Pseudomonas phage phiKZ Q8SDE8 – PHIKZ014

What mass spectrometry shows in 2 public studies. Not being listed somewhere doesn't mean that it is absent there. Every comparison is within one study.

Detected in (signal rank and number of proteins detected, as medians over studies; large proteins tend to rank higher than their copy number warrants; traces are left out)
cultured cells (Pseudomonas aeruginosa with Pseudomonas phage phiKZ): no. 150 of 3000 (2 studies, 150 to 160)

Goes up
Pseudomonas aeruginosa cells grown in culture; phiKZ infection (5 min) vs uninfected, without Juk: 14× (n=3)

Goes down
Pseudomonas aeruginosa cells grown in culture; Juk-expressing vs Juk-lacking cells, both infected with phiKZ for 5 min: 5× (n=3)